# YBX1 Y-box-binding protein 1, Gallus gallus

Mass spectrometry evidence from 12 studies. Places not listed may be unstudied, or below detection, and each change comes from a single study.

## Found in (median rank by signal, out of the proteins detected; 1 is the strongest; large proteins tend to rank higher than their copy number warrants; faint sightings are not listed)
- midbrain [rank 34 of 5800 (1 study)]
- DT40 cells [rank 60 of 5100 (2 studies, 52 to 69)]
- brain [rank 150 of 6300 (1 study)]
- chondrogenic micromass culture [rank 280 of 5900 (1 study)]
- embryonic fibroblasts [rank 210 of 2300 (1 study)]
- skeletal muscle [rank 180 of 1000 (1 study)]
- liver [rank 380 of 3300 (2 studies, 330 to 440)]
- upper beak epithelium [rank 590 of 1500 (1 study)]
- bursa of Fabricius (Gallus gallus with Reticuloendotheliosis virus) [rank 1500 of 5600 (1 study)]
- breast muscle [rank 840 of 1300 (1 study)]

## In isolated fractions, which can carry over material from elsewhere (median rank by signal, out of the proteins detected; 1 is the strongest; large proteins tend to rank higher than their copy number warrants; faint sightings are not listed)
- DT40 cells, chromatin [rank 1600 of 5700 (1 study)]

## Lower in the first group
- day 6 vs day 1 of chondrogenic culture, in chondrogenic micromass cultures from chicken embryonic limb bud chondroprogenitor cells: 1.6× (n=3)

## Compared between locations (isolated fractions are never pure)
- egg tooth vs upper beak epithelium, in Gallus gallus: 21× lower (n=3)
- migrasomes (collagen) vs cell body, in Gallus gallus embryo cells: 1.5× lower (n=3)
- migrasomes (trypsin) vs cell body, in Gallus gallus embryo cells: 1.6× lower (n=2)